TGGT1_229930, p25-alpha family protein in Toxoplasma gondii

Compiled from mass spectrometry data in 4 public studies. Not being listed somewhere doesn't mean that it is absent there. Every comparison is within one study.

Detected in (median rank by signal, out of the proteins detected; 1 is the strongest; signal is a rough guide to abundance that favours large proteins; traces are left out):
- cultured cells	#350 of 2600 (1 study)
- tachyzoites	#860 of 4400 (3 studies, 410 to 1000)

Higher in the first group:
- iron depletion (deferoxamine) vs control — Toxoplasma gondii GT1 tachyzoites purified from infected human foreskin fibroblast cultures — 3× (n=3)